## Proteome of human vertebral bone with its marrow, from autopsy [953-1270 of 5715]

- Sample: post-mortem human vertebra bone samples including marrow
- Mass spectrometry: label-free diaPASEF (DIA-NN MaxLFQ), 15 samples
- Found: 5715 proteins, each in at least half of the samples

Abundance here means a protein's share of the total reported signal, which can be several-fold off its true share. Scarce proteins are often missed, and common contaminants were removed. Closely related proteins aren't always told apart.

| Gene | Description | Share (%) | Detected in |
| --- | --- | --- | --- |
| NDUFA13 | NADH dehydrogenase [ubiquinone] 1 alpha subcomplex subunit 13 | 0.016 | 15/15 |
| FH | Fumarate hydratase, mitochondrial | 0.016 | 15/15 |
| UQCRQ | Cytochrome b-c1 complex subunit 8 | 0.016 | 15/15 |
| NME2P1/NME2 | Putative nucleoside diphosphate kinase | 0.016 | 15/15 |
| FASN | Fatty acid synthase | 0.016 | 15/15 |
| STOML2 | Stomatin-like protein 2, mitochondrial | 0.016 | 15/15 |
| DNAJA1 | DnaJ homolog subfamily A member 1 | 0.016 | 15/15 |
| TFG | Protein TFG | 0.016 | 15/15 |
| KCTD12 | BTB/POZ domain-containing protein KCTD12 | 0.016 | 15/15 |
| NDUFS2 | NADH dehydrogenase [ubiquinone] iron-sulfur protein 2, mitochondrial | 0.016 | 15/15 |
| PSMD6 | 26S proteasome non-ATPase regulatory subunit 6 | 0.016 | 15/15 |
| PSMB6 | Proteasome subunit beta type-6 | 0.016 | 15/15 |
| CACYBP | Calcyclin-binding protein | 0.016 | 15/15 |
| CAB39L | Calcium-binding protein 39-like | 0.016 | 15/15 |
| RP2 | Protein XRP2 | 0.016 | 15/15 |
| PPME1 | Protein phosphatase methylesterase 1 | 0.016 | 15/15 |
| CCT6B | T-complex protein 1 subunit zeta-2 | 0.016 | 15/15 |
| DLD | Dihydrolipoyl dehydrogenase, mitochondrial | 0.016 | 15/15 |
| MANF | Mesencephalic astrocyte-derived neurotrophic factor | 0.016 | 15/15 |
| UQCRC2 | Cytochrome b-c1 complex subunit 2, mitochondrial | 0.016 | 15/15 |
| ARGLU1 | Arginine and glutamate-rich protein 1 | 0.016 | 15/15 |
| HNRNPH1 | Heterogeneous nuclear ribonucleoprotein H | 0.016 | 15/15 |
| NUMA1 | Nuclear mitotic apparatus protein 1 | 0.016 | 15/15 |
| NDUFS1 | NADH-ubiquinone oxidoreductase 75 kDa subunit, mitochondrial | 0.016 | 15/15 |
| DMTN | Dematin | 0.016 | 15/15 |
| FLII | Protein flightless-1 homolog | 0.016 | 15/15 |
| PKN1 | Serine/threonine-protein kinase N1 | 0.016 | 15/15 |
| SPTBN5 | Spectrin beta chain, non-erythrocytic 5 | 0.016 | 15/15 |
| DDAH2 | Putative hydrolase DDAH2 | 0.016 | 15/15 |
| PPP1R7 | Protein phosphatase 1 regulatory subunit 7 | 0.016 | 15/15 |
| ALDH4A1 | Delta-1-pyrroline-5-carboxylate dehydrogenase, mitochondrial | 0.016 | 15/15 |
| MORC4 | MORC family CW-type zinc finger protein 4 | 0.016 | 15/15 |
| TUBB3 | Tubulin beta-3 chain | 0.016 | 15/15 |
| MYO1G | Unconventional myosin-Ig | 0.016 | 15/15 |
| FKBP4 | Peptidyl-prolyl cis-trans isomerase FKBP4 | 0.016 | 15/15 |
| KARS1 | Lysine--tRNA ligase | 0.016 | 15/15 |
| SF3A1 | Splicing factor 3A subunit 1 | 0.016 | 15/15 |
| RPS17 | Small ribosomal subunit protein eS17 | 0.015 | 15/15 |
| CBX3 | Chromobox protein homolog 3 | 0.015 | 15/15 |
| SF3B3 | Splicing factor 3B subunit 3 | 0.015 | 15/15 |
| ATP6V0D1 | V-type proton ATPase subunit d 1 | 0.015 | 15/15 |
| ADH5 | Alcohol dehydrogenase class-3 | 0.015 | 15/15 |
| JAKMIP2 | Janus kinase and microtubule-interacting protein 2 | 0.015 | 12/15 |
| SEC11C | Signal peptidase complex catalytic subunit SEC11C | 0.015 | 15/15 |
| SNX1 | Sorting nexin-1 | 0.015 | 15/15 |
| NCF1 | Neutrophil cytosol factor 1 | 0.015 | 15/15 |
| TNC | Tenascin | 0.015 | 15/15 |
| UVRAG | UV radiation resistance-associated gene protein | 0.015 | 15/15 |
| EIF4A2 | Eukaryotic initiation factor 4A-II | 0.015 | 15/15 |
| EIF4H | Eukaryotic translation initiation factor 4H | 0.015 | 15/15 |
| ALDH6A1 | Methylmalonate-semialdehyde/malonate-semialdehyde dehydrogenase [acylating], mitochondrial | 0.015 | 15/15 |
| ACSL1 | Long-chain-fatty-acid--CoA ligase 1 | 0.015 | 15/15 |
| SNRPA1 | U2 small nuclear ribonucleoprotein A' | 0.015 | 15/15 |
| SERPINF1 | Pigment epithelium-derived factor | 0.015 | 15/15 |
| GALK1 | Galactokinase | 0.015 | 15/15 |
| TOP2A | DNA topoisomerase 2-alpha | 0.015 | 15/15 |
| TOP1 | DNA topoisomerase 1 | 0.015 | 15/15 |
| PSMB10 | Proteasome subunit beta type-10 | 0.015 | 15/15 |
| PSMD8 | 26S proteasome non-ATPase regulatory subunit 8 | 0.015 | 15/15 |
| PTMA | Prothymosin alpha | 0.015 | 15/15 |
| PTPA | Serine/threonine-protein phosphatase 2A activator | 0.015 | 15/15 |
| SERPIND1 | Heparin cofactor 2 | 0.015 | 15/15 |
| SDHB | Succinate dehydrogenase [ubiquinone] iron-sulfur subunit, mitochondrial | 0.015 | 15/15 |
| TAX1BP1 | Tax1-binding protein 1 | 0.015 | 15/15 |
| AKAP17A | A-kinase anchor protein 17A | 0.015 | 15/15 |
| ASB6 | Ankyrin repeat and SOCS box protein 6 | 0.015 | 15/15 |
| PRKACA/PRKACB | cAMP-dependent protein kinase catalytic subunit alpha | 0.015 | 15/15 |
| AZGP1 | Zinc-alpha-2-glycoprotein | 0.015 | 15/15 |
| APEX1 | DNA repair nuclease/redox regulator APEX1 | 0.015 | 15/15 |
| NPEPPS | Puromycin-sensitive aminopeptidase | 0.015 | 15/15 |
| ADD1 | Alpha-adducin | 0.015 | 15/15 |
| LASP1 | LIM and SH3 domain protein 1 | 0.015 | 15/15 |
| FMNL1 | Formin-like protein 1 | 0.015 | 15/15 |
| VPS26A | Vacuolar protein sorting-associated protein 26A | 0.015 | 15/15 |
| MIF | Macrophage migration inhibitory factor | 0.015 | 15/15 |
| CHMP2A | Charged multivesicular body protein 2a | 0.015 | 15/15 |
| PDCD10 | Programmed cell death protein 10 | 0.015 | 15/15 |
| DEK | Protein DEK | 0.015 | 15/15 |
| LSM8 | U6 snRNA-associated Sm-like protein LSm8 | 0.015 | 15/15 |
| SHMT2 | Serine hydroxymethyltransferase, mitochondrial | 0.015 | 15/15 |
| RARS1 | Arginine--tRNA ligase, cytoplasmic | 0.015 | 15/15 |
| GGT5 | Glutathione hydrolase 5 proenzyme | 0.015 | 15/15 |
| ATP6V1B1/ATP6V1B2 | V-type proton ATPase subunit B, kidney isoform | 0.015 | 15/15 |
| API5 | Apoptosis inhibitor 5 | 0.015 | 15/15 |
| ARPC5L | Actin-related protein 2/3 complex subunit 5-like protein | 0.015 | 15/15 |
| NAMPT | Nicotinamide phosphoribosyltransferase | 0.015 | 15/15 |
| CPA3 | Mast cell carboxypeptidase A | 0.015 | 13/15 |
| CFH | Complement factor H | 0.015 | 15/15 |
| ESYT1 | Extended synaptotagmin-1 | 0.015 | 15/15 |
| CYB5A | Cytochrome b5 | 0.015 | 15/15 |
| DCPS | m7GpppX diphosphatase | 0.015 | 15/15 |
| STT3B | Dolichyl-diphosphooligosaccharide--protein glycosyltransferase subunit STT3B | 0.015 | 15/15 |
| VAC14 | Protein VAC14 homolog | 0.015 | 15/15 |
| RPIA | Ribose-5-phosphate isomerase | 0.015 | 15/15 |
| DCTN2 | Dynactin subunit 2 | 0.015 | 15/15 |
| SMC3 | Structural maintenance of chromosomes protein 3 | 0.015 | 15/15 |
| PPP1CC/PPP1CA/PPP1CB | Serine/threonine-protein phosphatase PP1-gamma catalytic subunit | 0.015 | 15/15 |
| REXO2 | Oligoribonuclease, mitochondrial | 0.014 | 15/15 |
| MYO18A | Unconventional myosin-XVIIIa | 0.014 | 15/15 |
| ITIH1 | Inter-alpha-trypsin inhibitor heavy chain H1 | 0.014 | 15/15 |
| B2M | Beta-2-microglobulin | 0.014 | 15/15 |
| RAB21 | Ras-related protein Rab-21 | 0.014 | 15/15 |
| CSE1L | Exportin-2 | 0.014 | 15/15 |
| C9 | Complement component C9 | 0.014 | 15/15 |
| EIF3L | Eukaryotic translation initiation factor 3 subunit L | 0.014 | 15/15 |
| TMED4 | Transmembrane emp24 domain-containing protein 4 | 0.014 | 15/15 |
| USP15 | Ubiquitin carboxyl-terminal hydrolase 15 | 0.014 | 15/15 |
| CORO1C | Coronin-1C | 0.014 | 15/15 |
| TOLLIP | Toll-interacting protein | 0.014 | 15/15 |
| SYNE1 | Nesprin-1 | 0.014 | 15/15 |
| TCP11L1 | T-complex protein 11-like protein 1 | 0.014 | 15/15 |
| TCEA1 | Transcription elongation factor A protein 1 | 0.014 | 15/15 |
| ERO1A | ERO1-like protein alpha | 0.014 | 15/15 |
| GMPS | GMP synthase [glutamine-hydrolyzing] | 0.014 | 15/15 |
| ARHGEF2 | Rho guanine nucleotide exchange factor 2 | 0.014 | 15/15 |
| UBE2M | NEDD8-conjugating enzyme Ubc12 | 0.014 | 15/15 |
| PPP2R1A | Serine/threonine-protein phosphatase 2A 65 kDa regulatory subunit A alpha isoform | 0.014 | 15/15 |
| EIF2S3 | Eukaryotic translation initiation factor 2 subunit 3 | 0.014 | 15/15 |
| LXN | Latexin | 0.014 | 15/15 |
| UBAC1 | Ubiquitin-associated domain-containing protein 1 | 0.014 | 15/15 |
| BRI3BP | BRI3-binding protein | 0.014 | 15/15 |
| AHNAK | Neuroblast differentiation-associated protein AHNAK | 0.014 | 15/15 |
| PSMB7 | Proteasome subunit beta type-7 | 0.014 | 15/15 |
| PSTPIP2 | Proline-serine-threonine phosphatase-interacting protein 2 | 0.014 | 15/15 |
| DOCK2 | Dedicator of cytokinesis protein 2 | 0.014 | 15/15 |
| PDCD4 | Programmed cell death protein 4 | 0.014 | 15/15 |
| NDUFB4 | NADH dehydrogenase [ubiquinone] 1 beta subcomplex subunit 4 | 0.014 | 15/15 |
| UFC1 | Ubiquitin-fold modifier-conjugating enzyme 1 | 0.014 | 15/15 |
| SNX5 | Sorting nexin-5 | 0.014 | 15/15 |
| SSRP1 | FACT complex subunit SSRP1 | 0.014 | 15/15 |
| R3HDM1 | R3H domain-containing protein 1 | 0.014 | 15/15 |
| GPD2 | Glycerol-3-phosphate dehydrogenase, mitochondrial | 0.014 | 15/15 |
| PRKAR1A | cAMP-dependent protein kinase type I-alpha regulatory subunit | 0.014 | 15/15 |
| PHGDH | D-3-phosphoglycerate dehydrogenase | 0.014 | 15/15 |
| VTA1 | Vacuolar protein sorting-associated protein VTA1 homolog | 0.014 | 15/15 |
| SEPTIN6/SEPTIN11 | Septin-6 | 0.014 | 15/15 |
| DST | Dystonin | 0.014 | 15/15 |
| IL18 | Interleukin-18 | 0.014 | 15/15 |
| LZIC | Protein LZIC | 0.014 | 15/15 |
| PFDN1 | Prefoldin subunit 1 | 0.014 | 15/15 |
| PPP2CB/PPP2CA | Serine/threonine-protein phosphatase 2A catalytic subunit beta isoform | 0.014 | 15/15 |
| BCAP31 | B-cell receptor-associated protein 31 | 0.014 | 15/15 |
| NDUFA2 | NADH dehydrogenase [ubiquinone] 1 alpha subcomplex subunit 2 | 0.014 | 15/15 |
| YWHAQ | 14-3-3 protein theta | 0.014 | 15/15 |
| COL14A1 | Collagen alpha-1(XIV) chain | 0.014 | 15/15 |
| ARF4 | ADP-ribosylation factor 4 | 0.014 | 15/15 |
| SNRPD1 | Small nuclear ribonucleoprotein Sm D1 | 0.014 | 15/15 |
| GARS1 | Glycine--tRNA ligase | 0.014 | 15/15 |
| STAT5A/STAT5B | Signal transducer and activator of transcription 5A | 0.014 | 15/15 |
| CAND1 | Cullin-associated NEDD8-dissociated protein 1 | 0.014 | 15/15 |
| ANPEP | Aminopeptidase N | 0.014 | 15/15 |
| PAFAH1B3 | Platelet-activating factor acetylhydrolase IB subunit alpha1 | 0.014 | 15/15 |
| RCC1 | Regulator of chromosome condensation | 0.014 | 15/15 |
| FKBP1A | Peptidyl-prolyl cis-trans isomerase FKBP1A | 0.014 | 15/15 |
| LUC7L2 | Putative RNA-binding protein Luc7-like 2 | 0.014 | 15/15 |
| NDUFV1 | NADH dehydrogenase [ubiquinone] flavoprotein 1, mitochondrial | 0.014 | 15/15 |
| LPXN | Leupaxin | 0.014 | 15/15 |
| CLINT1 | Clathrin interactor 1 | 0.014 | 15/15 |
| SUN2 | SUN domain-containing protein 2 | 0.014 | 15/15 |
| TMEM43 | Transmembrane protein 43 | 0.014 | 15/15 |
| TRA2B | Transformer-2 protein homolog beta | 0.014 | 15/15 |
| H6PD | GDH/6PGL endoplasmic bifunctional protein | 0.014 | 15/15 |
| SLIRP | SRA stem-loop-interacting RNA-binding protein, mitochondrial | 0.014 | 15/15 |
| PCYOX1 | Prenylcysteine oxidase 1 | 0.013 | 15/15 |
| KNTC1 | Kinetochore-associated protein 1 | 0.013 | 15/15 |
| COMP | Cartilage oligomeric matrix protein | 0.013 | 15/15 |
| CORO7 | Coronin-7 | 0.013 | 15/15 |
| SH2D3C | SH2 domain-containing protein 3C | 0.013 | 14/15 |
| HMGB3 | High mobility group protein B3 | 0.013 | 15/15 |
| WBP2 | WW domain-binding protein 2 | 0.013 | 15/15 |
| LGALS3BP | Galectin-3-binding protein | 0.013 | 15/15 |
| COLGALT1 | Procollagen galactosyltransferase 1 | 0.013 | 15/15 |
| TMEM30A | Cell cycle control protein 50A | 0.013 | 15/15 |
| PADI4 | Protein-arginine deiminase type-4 | 0.013 | 15/15 |
| EIF4B | Eukaryotic translation initiation factor 4B | 0.013 | 15/15 |
| EMILIN1 | EMILIN-1 | 0.013 | 15/15 |
| MAPRE1 | Microtubule-associated protein RP/EB family member 1 | 0.013 | 15/15 |
| JCHAIN | Immunoglobulin J chain | 0.013 | 15/15 |
| MIER1 | Mesoderm induction early response protein 1 | 0.013 | 15/15 |
| CCAR2 | Cell cycle and apoptosis regulator protein 2 | 0.013 | 15/15 |
| EIF4G1 | Eukaryotic translation initiation factor 4 gamma 1 | 0.013 | 15/15 |
| TXNRD1 | Thioredoxin reductase 1, cytoplasmic | 0.013 | 15/15 |
| RPA1 | Replication protein A 70 kDa DNA-binding subunit | 0.013 | 15/15 |
| UNC13D | Protein unc-13 homolog D | 0.013 | 15/15 |
| CYBA | Cytochrome b-245 light chain | 0.013 | 15/15 |
| EIF3B | Eukaryotic translation initiation factor 3 subunit B | 0.013 | 15/15 |
| C8orf58 | Uncharacterized protein C8orf58 | 0.013 | 14/15 |
| MTPN | Myotrophin | 0.013 | 15/15 |
| DNM1L | Dynamin-1-like protein | 0.013 | 15/15 |
| SRSF6 | Serine/arginine-rich splicing factor 6 | 0.013 | 15/15 |
| FARSB | Phenylalanine--tRNA ligase beta subunit | 0.013 | 15/15 |
| NDUFB10 | NADH dehydrogenase [ubiquinone] 1 beta subcomplex subunit 10 | 0.013 | 15/15 |
| LIPA | Lysosomal acid lipase/cholesteryl ester hydrolase | 0.013 | 15/15 |
| ATP2A3 | Sarcoplasmic/endoplasmic reticulum calcium ATPase 3 | 0.013 | 15/15 |
| CD9 | CD9 antigen | 0.013 | 14/15 |
| PLS1 | Plastin-1 | 0.013 | 15/15 |
| CFAP251 | Cilia- and flagella-associated protein 251 | 0.013 | 15/15 |
| TJP2 | Tight junction protein 2 | 0.013 | 15/15 |
| MVP | Major vault protein | 0.013 | 15/15 |
| ATP1A1 | Sodium/potassium-transporting ATPase subunit alpha-1 | 0.013 | 15/15 |
| DNM2 | Dynamin-2 | 0.013 | 15/15 |
| ACADM | Medium-chain specific acyl-CoA dehydrogenase, mitochondrial | 0.013 | 15/15 |
| GRK3 | G protein-coupled receptor kinase 3 | 0.013 | 15/15 |
| ECHS1 | Enoyl-CoA hydratase, mitochondrial | 0.013 | 15/15 |
| QKI | KH domain-containing RNA-binding protein QKI | 0.013 | 14/15 |
| HDLBP | Vigilin | 0.013 | 15/15 |
| RAB2A/RAB2B | Ras-related protein Rab-2A | 0.013 | 15/15 |
| DYSF | Dysferlin | 0.013 | 15/15 |
| DCTN1 | Dynactin subunit 1 | 0.013 | 15/15 |
| ILK | Scaffold protein ILK | 0.013 | 15/15 |
| DCAF11 | DDB1- and CUL4-associated factor 11 | 0.013 | 15/15 |
| APOH | Beta-2-glycoprotein 1 | 0.013 | 15/15 |
| PGLS | 6-phosphogluconolactonase | 0.013 | 15/15 |
| GOT1 | Aspartate aminotransferase, cytoplasmic | 0.013 | 15/15 |
| TST | Thiosulfate sulfurtransferase | 0.013 | 15/15 |
| PSMD10 | 26S proteasome non-ATPase regulatory subunit 10 | 0.013 | 15/15 |
| SLC3A2 | Amino acid transporter heavy chain SLC3A2 | 0.013 | 15/15 |
| SNX6 | Sorting nexin-6 | 0.013 | 15/15 |
| ALDOC | Fructose-bisphosphate aldolase C | 0.013 | 15/15 |
| Mgu | Uroporphyrinogen-III synthase | 0.013 | 15/15 |
| HERC1 | Probable E3 ubiquitin-protein ligase HERC1 | 0.013 | 15/15 |
| ENPEP | Glutamyl aminopeptidase | 0.013 | 15/15 |
| CSDE1 | Cold shock domain-containing protein E1 | 0.013 | 15/15 |
| FECH | Ferrochelatase, mitochondrial | 0.013 | 15/15 |
| PRMT5 | Protein arginine N-methyltransferase 5 | 0.013 | 15/15 |
| DPP7 | Dipeptidyl peptidase 2 | 0.013 | 15/15 |
| GPD1L | Glycerol-3-phosphate dehydrogenase 1-like protein | 0.013 | 15/15 |
| UBR4 | E3 ubiquitin-protein ligase UBR4 | 0.013 | 15/15 |
| PSMC5 | 26S proteasome regulatory subunit 8 | 0.013 | 15/15 |
| AP1M1 | AP-1 complex subunit mu-1 | 0.013 | 15/15 |
| EIF1B/EIF1 | Eukaryotic translation initiation factor 1b | 0.013 | 15/15 |
| GSTK1 | Glutathione S-transferase kappa 1 | 0.013 | 15/15 |
| SAE1 | SUMO-activating enzyme subunit 1 | 0.013 | 15/15 |
| EHD2 | EH domain-containing protein 2 | 0.013 | 15/15 |
| TPM2 | Tropomyosin beta chain | 0.013 | 14/15 |
| MAP4K4 | Mitogen-activated protein kinase kinase kinase kinase 4 | 0.013 | 15/15 |
| FOLR2 | Folate receptor beta | 0.013 | 15/15 |
| AARS1 | Alanine--tRNA ligase, cytoplasmic | 0.013 | 15/15 |
| ADK | Adenosine kinase | 0.013 | 15/15 |
| NAP1L4 | Nucleosome assembly protein 1-like 4 | 0.013 | 15/15 |
| IFIT3 | Interferon-induced protein with tetratricopeptide repeats 3 | 0.013 | 14/15 |
| PRPF19 | Pre-mRNA-processing factor 19 | 0.013 | 15/15 |
| MLKL | Mixed lineage kinase domain-like protein | 0.013 | 15/15 |
| SPAG9 | C-Jun-amino-terminal kinase-interacting protein 4 | 0.013 | 15/15 |
| AGK | Acylglycerol kinase, mitochondrial | 0.013 | 15/15 |
| GPX4 | Phospholipid hydroperoxide glutathione peroxidase GPX4 | 0.013 | 15/15 |
| PSMD13 | 26S proteasome non-ATPase regulatory subunit 13 | 0.013 | 15/15 |
| BID | BH3-interacting domain death agonist | 0.013 | 15/15 |
| COPS4 | COP9 signalosome complex subunit 4 | 0.013 | 15/15 |
| IARS1 | Isoleucine--tRNA ligase, cytoplasmic | 0.013 | 15/15 |
| DPH1 | 2-(3-amino-3-carboxypropyl)histidine synthase subunit 1 | 0.013 | 14/15 |
| NUDC | Nuclear migration protein nudC | 0.013 | 15/15 |
| STAMBPL1 | AMSH-like protease | 0.012 | 15/15 |
| TOP2B | DNA topoisomerase 2-beta | 0.012 | 15/15 |
| AIF1 | Allograft inflammatory factor 1 | 0.012 | 15/15 |
| PPP1CA | Serine/threonine-protein phosphatase PP1-alpha catalytic subunit | 0.012 | 15/15 |
| ECHDC1 | Ethylmalonyl-CoA decarboxylase | 0.012 | 15/15 |
| SEC22B | Vesicle-trafficking protein SEC22b | 0.012 | 15/15 |
| PPA2 | Inorganic pyrophosphatase 2, mitochondrial | 0.012 | 15/15 |
| PARP1 | Poly [ADP-ribose] polymerase 1 | 0.012 | 15/15 |
| NT5C2 | Cytosolic purine 5'-nucleotidase | 0.012 | 15/15 |
| SAR1B | Small COPII coat GTPase SAR1B | 0.012 | 15/15 |
| SUCLA2 | Succinate--CoA ligase [ADP-forming] subunit beta, mitochondrial | 0.012 | 15/15 |
| MAT2A | S-adenosylmethionine synthase isoform type-2 | 0.012 | 15/15 |
| GCLC | Glutamate--cysteine ligase catalytic subunit | 0.012 | 15/15 |
| LRP1 | Prolow-density lipoprotein receptor-related protein 1 | 0.012 | 15/15 |
| HLA-DRB1 | HLA class II histocompatibility antigen, DRB1 beta chain | 0.012 | 14/15 |
| PSPC1 | Paraspeckle component 1 | 0.012 | 15/15 |
| PARVB | Beta-parvin | 0.012 | 15/15 |
| PDHB | Pyruvate dehydrogenase E1 component subunit beta, mitochondrial | 0.012 | 15/15 |
| DNM3 | Dynamin-3 | 0.012 | 15/15 |
| SRRT | Serrate RNA effector molecule homolog | 0.012 | 15/15 |
| MSRA | Mitochondrial peptide methionine sulfoxide reductase | 0.012 | 15/15 |
| TJP1 | Tight junction protein 1 | 0.012 | 15/15 |
| TAPBP | Tapasin | 0.012 | 15/15 |
| MAP2K1 | Dual specificity mitogen-activated protein kinase kinase 1 | 0.012 | 15/15 |
| MAPK14 | Mitogen-activated protein kinase 14 | 0.012 | 15/15 |
| ADH1B | All-trans-retinol dehydrogenase [NAD(+)] ADH1B | 0.012 | 15/15 |
| SEPTIN9 | Septin-9 | 0.012 | 15/15 |
| NDUFS8 | NADH dehydrogenase [ubiquinone] iron-sulfur protein 8, mitochondrial | 0.012 | 15/15 |
| ATP6V1G1 | V-type proton ATPase subunit G 1 | 0.012 | 15/15 |
| PUF60 | Poly(U)-binding-splicing factor PUF60 | 0.012 | 15/15 |
| PICALM | Phosphatidylinositol-binding clathrin assembly protein | 0.012 | 15/15 |
| DNAJA2 | DnaJ homolog subfamily A member 2 | 0.012 | 15/15 |
| SLC25A24 | Mitochondrial adenyl nucleotide antiporter SLC25A24 | 0.012 | 15/15 |
| TIMM44 | Mitochondrial import inner membrane translocase subunit TIM44 | 0.012 | 15/15 |
| CLEC4G | C-type lectin domain family 4 member G | 0.012 | 15/15 |
| NDUFB6 | NADH dehydrogenase [ubiquinone] 1 beta subcomplex subunit 6 | 0.012 | 15/15 |
| RNASEH2C | Ribonuclease H2 subunit C | 0.012 | 15/15 |
| PKHD1 | Fibrocystin | 0.012 | 14/15 |
| CFB | Complement factor B | 0.012 | 15/15 |
| INPP5D | Phosphatidylinositol 3,4,5-trisphosphate 5-phosphatase 1 | 0.012 | 15/15 |
| SPN | Leukosialin | 0.012 | 15/15 |
| OTUB1 | Ubiquitin thioesterase OTUB1 | 0.012 | 15/15 |
| CRYL1 | Lambda-crystallin homolog | 0.012 | 15/15 |
| ARHGEF1 | Rho guanine nucleotide exchange factor 1 | 0.012 | 15/15 |
| FBL | rRNA 2'-O-methyltransferase fibrillarin | 0.012 | 15/15 |
| ICAM3 | Intercellular adhesion molecule 3 | 0.012 | 15/15 |
| EWSR1 | RNA-binding protein EWS | 0.012 | 15/15 |
| NANS | N-acetylneuraminate-9-phosphate synthase | 0.012 | 15/15 |
| NCLN | BOS complex subunit NCLN | 0.012 | 15/15 |
| ACTR1B/ACTR1A | Beta-centractin | 0.012 | 15/15 |
| GRN | Progranulin | 0.012 | 15/15 |
| LARS1 | Leucine--tRNA ligase, cytoplasmic | 0.012 | 15/15 |
| PFKL | ATP-dependent 6-phosphofructokinase, liver type | 0.012 | 15/15 |
| MAP1LC3B2/MAP1LC3B | Microtubule-associated protein 1 light chain 3 beta 2 | 0.012 | 15/15 |
| ZYX | Zyxin | 0.012 | 15/15 |
| NUDT5 | ADP-sugar pyrophosphatase | 0.012 | 15/15 |
| SH3KBP1 | SH3 domain-containing kinase-binding protein 1 | 0.012 | 15/15 |
| MCTS1 | Malignant T-cell-amplified sequence 1 | 0.012 | 15/15 |
| IGLV7-46/IGLV7-43 | Immunoglobulin lambda variable 7-46 | 0.012 | 15/15 |
| RPRD1B | Regulation of nuclear pre-mRNA domain-containing protein 1B | 0.012 | 15/15 |
| FUCA1 | Tissue alpha-L-fucosidase | 0.012 | 15/15 |
| STING1 | Stimulator of interferon genes protein | 0.012 | 15/15 |
| TUBB6 | Tubulin beta-6 chain | 0.012 | 15/15 |
| YARS1 | Tyrosine--tRNA ligase, cytoplasmic | 0.012 | 15/15 |
| PLG | Plasminogen | 0.012 | 15/15 |
| G3BP1 | Ras GTPase-activating protein-binding protein 1 | 0.012 | 15/15 |